fecB – Probable FEIII-dicitrate-binding periplasmic lipoprotein FecB, Mycobacterium tuberculosis [O53291]

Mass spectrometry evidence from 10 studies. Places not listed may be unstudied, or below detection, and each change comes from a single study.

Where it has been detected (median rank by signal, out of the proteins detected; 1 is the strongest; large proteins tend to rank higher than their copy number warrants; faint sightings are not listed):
• cultured cells [rank 760 of 2100 (9 studies, middle half 500 to 1100)]

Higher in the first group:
• acid stress pH 4.5 vs pH 6.5 — culture filtrate of Mycobacterium tuberculosis clinical isolate S169 cultures — 3.3x (n=3)

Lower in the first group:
• acid stress pH 4.5 vs pH 6.5 — cell lysate of Mycobacterium tuberculosis clinical isolate S169 cultures — 1.5x (n=3)